Emc2 (ER membrane protein complex subunit 2) in Rattus norvegicus [B0BNG0]

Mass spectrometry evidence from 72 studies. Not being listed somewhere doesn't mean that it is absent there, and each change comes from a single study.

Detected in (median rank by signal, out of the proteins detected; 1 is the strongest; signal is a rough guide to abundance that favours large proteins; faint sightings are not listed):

- glomerulus; rank 800 of 6200 (1 study)
- kidney tubules; rank 800 of 5900 (1 study)
- R28 cells; rank 910 of 4200 (1 study)
- C6 cells; rank 580 of 1300 (1 study)
- cultured neuronal cells; rank 1300 of 6300 (1 study)
- INS-1E cells; rank 1700 of 10000 (1 study)
- INS-1 832/13 cells; rank 1000 of 3200 (1 study)
- Sertoli cells; rank 1300 of 4400 (1 study)
- primitive heart tube; rank 1800 of 7100 (1 study)
- primary hepatocytes; rank 970 of 2200 (1 study)
- cerebral cortex; rank 1300 of 3900 (1 study)
- kidney; rank 1500 of 5100 (5 studies, 1200 to 2200)
- oligodendrocyte precursor cells; rank 1300 of 3400 (1 study)
- liver; rank 1300 of 3400 (11 studies, middle half 1100 to 1700)
- heart primordium; rank 2000 of 7200 (1 study)
- lung; rank 1700 of 5100 (3 studies, 1600 to 2900)
- heart ventricle; rank 1100 of 2100 (1 study)
- blood; rank 900 of 1400 (1 study)
- skeletal muscle; rank 1200 of 2600 (2 studies, 1100 to 1400)
- spinal cord; rank 1800 of 5500 (4 studies, 1200 to 3500)
- NR8383 cells; rank 1600 of 3700 (2 studies, 920 to 2200)
- cerebellum molecular layer; rank 1900 of 5100 (1 study)
- atrial cardiomyocytes; rank 1700 of 4400 (1 study)
- cardiomyocytes; rank 1600 of 4000 (3 studies, 1500 to 1900)
- RCS cells; rank 1600 of 3400 (1 study)
- bone marrow mesenchymal stromal cells; rank 2300 of 7300 (1 study)
- spermatocytes; rank 1800 of 4300 (1 study)
- cortical neurons; rank 1700 of 3300 (2 studies, 1100 to 2200)
- spermatids; rank 1900 of 4200 (1 study)
- INS-1 cells; rank 2100 of 5000 (1 study)
- heart; rank 2000 of 4500 (6 studies, 1900 to 2700)
- ovary; rank 1500 of 2400 (1 study)
- cerebellar white matter; rank 2200 of 4900 (1 study)
- trigeminal ganglion; rank 2200 of 4800 (1 study)
- heart left ventricle; rank 1800 of 3400 (3 studies, 1800 to 2200)
- astrocytes; rank 1900 of 3700 (1 study)
- left ventricle; rank 2400 of 5400 (1 study)
- hippocampus; rank 2300 of 4800 (7 studies, 1800 to 3000)
- PC12 cells; rank 2000 of 3600 (1 study)
- prostate; rank 2100 of 3900 (1 study)
- cardiac fibroblasts; rank 1800 of 2800 (1 study)
- brain; rank 2100 of 3500 (3 studies, 1700 to 3700)
- nucleus accumbens; rank 2700 of 5900 (2 studies, 2600 to 2900)
- spleen; rank 1800 of 2600 (1 study)
- frontal cortex; rank 2800 of 5800 (2 studies, 2400 to 3300)
- left atrium; rank 2900 of 5600 (1 study)
- medial amygdala; rank 2600 of 4500 (1 study)
- medial prefrontal cortex; rank 2600 of 4500 (1 study)
- right atrium; rank 3000 of 5700 (1 study)
- testis; rank 2800 of 4200 (2 studies, 2000 to 3500)
- right ventricle; rank 3100 of 5300 (1 study)

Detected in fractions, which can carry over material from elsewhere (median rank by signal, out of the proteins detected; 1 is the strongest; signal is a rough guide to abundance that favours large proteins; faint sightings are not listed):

- L6 myoblasts, membranes; rank 490 of 6200 (1 study)
- liver, microsomes; rank 500 of 5400 (1 study)
- INS-1E cells, membranes; rank 810 of 9300 (1 study)
- brain, synaptic vesicles; rank 920 of 3200 (1 study)
- frontal cortex, synaptosomes; rank 1700 of 6700 (1 study)
- INS-1E cells, nucleus; rank 2600 of 9300 (1 study)

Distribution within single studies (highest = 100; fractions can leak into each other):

- skeletal muscle 100, kidney 86, lung 39, testis 29
- fractions of INS-1E cells: membranes 100, whole 41, nucleus 22, cytoplasm 2

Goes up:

- angiotumoroids of primary rat breast tumor cells co-cultured with adipose-derived microvascular fragments in low-attachment culture vs spheroids of rat adipose-derived microvascular fragments grown in low-attachment culture | angiotumoroid (tumor cells plus microvascular fragments) vs microvascular fragment spheroid | 1.6-fold (n=4)

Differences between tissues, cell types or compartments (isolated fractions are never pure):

- Rattus norvegicus INS-1E cells | cytoplasm vs total lysate | 38-fold lower (n=3)
- Rattus norvegicus INS-1E cells | membrane fraction vs total lysate | 1.9-fold higher (n=3)
- Rattus norvegicus INS-1E cells | nucleus vs total lysate | 2-fold lower (n=3)
- heart tissue of rats | left atrium vs left ventricle | 1.6-fold lower (n=3)
- Rattus norvegicus | lung vs kidney | 2.3-fold lower (n=4)
- Rattus norvegicus | skeletal muscle vs heart | 2.1-fold higher (n=8, technical repeats)
- Rattus norvegicus | testis vs liver, both fresh frozen | 3.4-fold lower (n=4)
- Rattus norvegicus | testis vs kidney | 2.8-fold lower (n=4)